Polar anionic metabolites in feces of mice colonized with ulcerative colitis patient microbiota

Germ-free C57BL/6 mice were colonized with gut microbiota from patients with ulcerative colitis, producing human-microbiota-associated mice susceptible to Clostridioides difficile infection. Organic acids, sugar phosphates and nucleotides in their freeze-dried feces were measured by capillary electrophoresis mass spectrometry in negative ion mode.

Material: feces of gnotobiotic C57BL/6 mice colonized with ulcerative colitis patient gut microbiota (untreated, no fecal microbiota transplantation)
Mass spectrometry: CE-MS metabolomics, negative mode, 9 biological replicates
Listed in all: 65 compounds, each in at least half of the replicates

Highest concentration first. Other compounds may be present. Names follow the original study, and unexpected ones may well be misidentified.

Propionic acid
Succinic acid
Lactic acid
5-Oxoproline
2-Oxoglutaric acid
NAD+
Butyric acid
3-Phenylpropionic acid
2-Hydroxyglutaric acid
Glycolic acid
Malonic acid
Taurocholic acid
Shikimic acid
Threonic acid
Malic acid
Glucose 6-phosphate
N-Acetylglutamic acid
Isovaleric acid
Glycerol 3-phosphate
Citric acid
Phenyllactic acid
Nicotinic acid
Glyceric acid
2-Hydroxypentanoic acid
N-Acetylaspartic acid
AMP
Azelaic acid
N-Acetylglucosamine 6-phosphate
3-Phosphoglyceric acid
Uric acid
Sedoheptulose 7-phosphate
3-Hydroxybutyric acid
Cholic acid
UDP-N-acetylglucosamine
N-Acetylglucosamine 1-phosphate
UMP
Ferulic acid
Cysteic acid
ADP
Glutaric acid
O-Phosphoserine
Fructose 6-phosphate
Isethionic acid
UDP
Ribulose 5-phosphate
Acetyl-CoA
Glucose 1-phosphate
N-Acetylneuraminic acid
NADP+
dTMP
UDP-glucose
Gentisic acid
Citramalic acid
N-Acetylmethionine
FAD
Isocitric acid
Nonanoic acid
CMP
Proline betaine
Pimelic acid
4-Pyridoxic acid
Sebacic acid
Dodecanedioic acid
2-Isopropylmalic acid
Citraconic acid

Bacterial fermentation products dominate: propionic acid ranks first, followed by succinic and lactic acids, with butyric acid also prominent. Succinate and lactate are intermediates that other gut bacteria normally convert further, so their level reflects how the community cross-feeds.